## Inulotriose

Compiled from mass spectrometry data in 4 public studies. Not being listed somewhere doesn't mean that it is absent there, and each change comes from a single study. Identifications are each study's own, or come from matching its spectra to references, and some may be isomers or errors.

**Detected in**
- cultured cells (Auxenochlorella protothecoides)  1 study
- whole body (Drosophila melanogaster)  1 study
- head (Drosophila melanogaster)  1 study
- bone marrow-derived macrophages (Mus musculus)  1 study
- whole plant (Oryza sativa)  1 study

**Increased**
- high-fat diet (cornmeal + 15% coconut oil) vs non-fat cornmeal diet, in bodies of adult Drosophila melanogaster flies: 5.6x (n=24)